**Saccharomyces cerevisiae YNL115C (Uncharacterized vacuolar membrane protein YNL115C)**

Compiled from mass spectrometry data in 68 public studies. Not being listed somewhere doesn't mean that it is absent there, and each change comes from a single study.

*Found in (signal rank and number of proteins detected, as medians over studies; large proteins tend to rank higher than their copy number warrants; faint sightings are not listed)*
  meiotic cells — #860 of 2600 (1 study)
  cultured cells — #1600 of 3500 (49 studies, middle half 1100 to 1900)
  colonies — #1700 of 2500 (1 study)

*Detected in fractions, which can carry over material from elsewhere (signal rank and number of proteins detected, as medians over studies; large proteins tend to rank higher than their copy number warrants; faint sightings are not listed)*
  cultured cells, vacuolar membrane — #44 of 2600 (1 study)
  cultured cells, vacuoles — #110 of 1600 (4 studies, 93 to 590)
  cultured cells, carbonate-washed membranes — #250 of 2900 (1 study)
  cultured cells, crude membranes — #760 of 3500 (1 study)
  cultured cells, nucleus — #750 of 3400 (1 study)
  cultured cells, 6,000 g pellet — #1000 of 4000 (1 study)

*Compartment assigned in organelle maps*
  vacuole — yeast cells

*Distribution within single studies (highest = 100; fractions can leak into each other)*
  fractions of cultured cells: carbonate-washed membranes 100, ER membranes, Rtn1 immunoisolation 77, crude membranes 39, whole 15
  fractions of cultured cells: 6,000 g pellet 100, 3,000 g pellet 60, 12,000 g pellet 41, 1,000 g pellet 40, down to 24,000 g pellet 11

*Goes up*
  wild-type Saccharomyces cerevisiae cells grown in SCD medium | tunicamycin (4 h) vs untreated | 3.4-fold (n=4)
  wild-type Saccharomyces cerevisiae cells grown in SCD medium | tunicamycin (4 h) vs untreated, in rpn4 deletion cells | 2.4-fold (n=4)
  Saccharomyces cerevisiae chemostat cultures at dilution rate 0.2 per hour | nitrogen limitation (C/N 30) vs carbon limitation | 1.5-fold (n=2)
  Saccharomyces cerevisiae chemostat cultures at dilution rate 0.2 per hour | nitrogen limitation (C/N 50) vs carbon limitation | 2-fold (n=2)
  Saccharomyces cerevisiae chemostat cultures at dilution rate 0.2 per hour | nitrogen limitation (C/N 115) vs carbon limitation | 2.3-fold (n=2)
  whole-cell extracts of Saccharomyces cerevisiae cells sorted by replicative age | replicatively aged vs young cells, both in normal 2% dextrose | 19-fold (n=3)
  whole-cell extracts of Saccharomyces cerevisiae cells sorted by replicative age | replicatively aged vs young cells, both under caloric restriction | 5.4-fold (n=3)
  Saccharomyces cerevisiae cells grown in synthetic complete glucose medium | ups1Δ vs wild type | 2-fold (n=4)
  diploid SK1 budding yeast cells | 10 h vs 0 h in sporulation medium | 1.9-fold (n=3)
  Saccharomyces cerevisiae BY4741 cells | 2 h glycerol at 37°C vs glucose, wild type | 1.9-fold (n=4)
  whole-cell homogenate of Saccharomyces cerevisiae (strain SSY122) cells grown in SCD medium | 8 mM DTT (2 h) vs untreated | 1.7-fold (n=3)
  whole-cell homogenate of Saccharomyces cerevisiae (strain SSY122) cells grown in SCD medium | 2 ug/ml tunicamycin (3 h) vs untreated | 2.6-fold (n=3)
  Saccharomyces cerevisiae cells | ethanol vs glucose as carbon source, wild type | 3.1-fold (n=4)

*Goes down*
  glucose-limited chemostat cultures of Saccharomyces cerevisiae CEN.PK113-7D | two-compartment scale-down system with glucose gradients vs single well-mixed chemostat | 1.6-fold (n=18)
  diploid wine yeast Saccharomyces cerevisiae cultures grown in the glycerol evolution medium (glycerol, phenylalanine, threonine) | glycerol-evolved clones vs parental strain, grown in the glycerol evolution medium | 1.8-fold (n=3)
  Saccharomyces cerevisiae anchor-away strain cells | Hsf1 depletion with Msn2/Msn4 deletion vs control strain, at 37 °C for 30 min | 1.8-fold (n=3)
  Saccharomyces cerevisiae cells | 2 h recovery vs YPE growth, wild type | 1.7-fold (n=3)
  Saccharomyces cerevisiae BY4741 yeast cells | spe1 deletion vs wild type, both under 6 h nitrogen starvation | 1.8-fold (n=4)
  Saccharomyces cerevisiae W303-derived yeast cells | pho81 deletion vs wild type, both under phosphate starvation | 2-fold (n=3)
  Saccharomyces cerevisiae W303-derived yeast cells | atg13 pho81 double deletion vs wild type, both under phosphate starvation | 1.9-fold (n=3)
  Saccharomyces cerevisiae W303-derived yeast cells | atg13 deletion vs wild type, both under nitrogen starvation | 2-fold (n=3)
  Saccharomyces cerevisiae W303-derived yeast cells | atg13 pho81 double deletion vs wild type, both under nitrogen starvation | 2.3-fold (n=3)

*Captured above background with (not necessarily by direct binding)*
  anti-GFP pull-downs from Saccharomyces cerevisiae rho0 cells lacking mitochondrial DNA grown in galactose medium | Hsp78-GFP pull-down vs control pull-down, both in rho0 cells | 2.1-fold (n=4)
  anti-GFP pull-downs from Saccharomyces cerevisiae cells expressing GFP, induced with galactose for 5 h | GFP-Mrp17 pull-down vs GFP alone | quantified only in GFP-Mrp17 (n=4)
  anti-V5 pull-downs of V5-Pdr3 from W303 yeast cells vs anti-V5 pull-downs from W303 yeast cells (no V5 tag control) | V5-Pdr3 pull-down vs untagged control, both under import stress | 3.8-fold (n=2)

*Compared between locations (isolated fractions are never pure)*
  Saccharomyces cerevisiae cells expressing Elo3 bait grown in SCD complete medium | Elo3-isolated ER membranes vs whole cell lysate | 13-fold higher (n=3)
  Saccharomyces cerevisiae cells expressing Rtn1 bait grown in SCD complete medium | Rtn1-isolated ER membranes vs whole cell lysate | 12-fold higher (n=3)

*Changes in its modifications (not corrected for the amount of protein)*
  S22 phosphorylation (P53925): Saccharomyces cerevisiae cells grown in SD medium | 8 days of starvation vs exponential growth, both untreated | 8.6-fold higher (n=3)
  S22 phosphorylation (P53925): Saccharomyces cerevisiae cells grown in SD medium | heat shock vs exponential growth, both untreated | 4.3-fold higher (n=3)
  S22 phosphorylation (P53925): Saccharomyces cerevisiae wild-type cells grown in synthetic dextrose complete medium | nitrogen starvation vs exponential growth, wild type | 2.2-fold higher (n=6)
  S222 phosphorylation (P53925): Saccharomyces cerevisiae cells grown in synthetic dextrose complete medium | rapamycin for 1 h vs untreated, in npr1 deletion cells | 2-fold higher (n=3)
  S222 phosphorylation (P53925): Saccharomyces cerevisiae wild-type cells grown in synthetic dextrose complete medium | nitrogen starvation vs exponential growth, wild type | 2.1-fold higher (n=6)
  S242 phosphorylation (P53925): Saccharomyces cerevisiae BY4741 cells | starvation vs exponential growth | 67-fold higher (n=2)
  S244 phosphorylation (P53925): Saccharomyces cerevisiae BY4741 cells | starvation vs exponential growth | 37-fold higher (n=2)
  S56 phosphorylation (P53925): Saccharomyces cerevisiae cells grown in SD medium | 8 days of starvation vs exponential growth, both untreated | 2.6-fold higher (n=3)
  T246 phosphorylation (P53925): Saccharomyces cerevisiae BY4741 cells | starvation vs exponential growth | 12-fold higher (n=2)